**Aedes aegypti 5580173 Uncharacterized protein**

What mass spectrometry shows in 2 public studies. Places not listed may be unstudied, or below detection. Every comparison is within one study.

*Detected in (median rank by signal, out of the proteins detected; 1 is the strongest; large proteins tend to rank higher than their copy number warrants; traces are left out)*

midgut [rank 350 of 2900 (1 study)]
testis (Aedes aegypti with Wolbachia pipientis) [rank 1000 of 2400 (1 study)]

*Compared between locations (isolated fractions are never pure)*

Aedes aegypti; early embryo vs testis: quantified only in testis (n=3)